## rfc-4, Replication factor C subunit 4, Caenorhabditis elegans [P53016]

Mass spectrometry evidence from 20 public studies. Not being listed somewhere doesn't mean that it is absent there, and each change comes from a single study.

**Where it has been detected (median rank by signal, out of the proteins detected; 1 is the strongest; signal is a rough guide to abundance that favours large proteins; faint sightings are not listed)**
  embryo: rank 1000 of 1900 (1 study)
  whole animal: rank 2000 of 5000 (3 studies, 360 to 3200)
  whole body: rank 2200 of 5200 (4 studies, 1600 to 2800)
  whole organism: rank 2100 of 4100 (6 studies, 1400 to 2600)
  L4 larva: rank 2600 of 6000 (1 study)
  gonad: rank 1700 of 2500 (1 study)
  young adult: rank 3400 of 5200 (2 studies, 3200 to 3700)

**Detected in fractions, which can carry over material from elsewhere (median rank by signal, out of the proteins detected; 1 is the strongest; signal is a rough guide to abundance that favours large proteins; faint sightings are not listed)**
  L4 larva, mitochondria: rank 1300 of 5900 (1 study)

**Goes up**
  insoluble protein aggregates from Caenorhabditis elegans; day 6 vs day 0, wild type: 2.4-fold (n=3)
  whole Caenorhabditis elegans worms; ufd-3 mutant vs wild type: 1.7-fold (n=3)
  whole adult Caenorhabditis elegans worms fed E. coli HT115; adult day 12 vs adult day 2, both control RNAi: 2.1-fold (n=5)
  1-day-old adult Caenorhabditis elegans sek-1 mutant worms; cisplatin (300 ug/ml, 6 h) vs untreated, in sek-1 mutants: 1.4-fold (n=4)

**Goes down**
  insoluble fraction of lysate from non-synchronized hsp-17 deletion Caenorhabditis elegans heated at 37 °C; added Sip1 vs no added chaperone: 1.9-fold (n=4)
  whole adult Caenorhabditis elegans worms fed E. coli HT115; tif-1A RNAi vs control RNAi at adult day 12: 1.6-fold (n=5)

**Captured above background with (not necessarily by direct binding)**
  antiserum co-immunoprecipitations from lysate of mixed-stage Caenorhabditis elegans worms; Sip1 pull-down vs pre-immune serum control, at 20 °C: 2.8-fold (n=3)
  antiserum co-immunoprecipitations from lysate of mixed-stage Caenorhabditis elegans worms; Hsp16.2 pull-down vs pre-immune serum control, at 20 °C: 3.1-fold (n=3)

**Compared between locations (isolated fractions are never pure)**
  Caenorhabditis elegans; gonad vs intestine, tissue pooled from five worms: quantified only in gonad, 5 worms (n=4)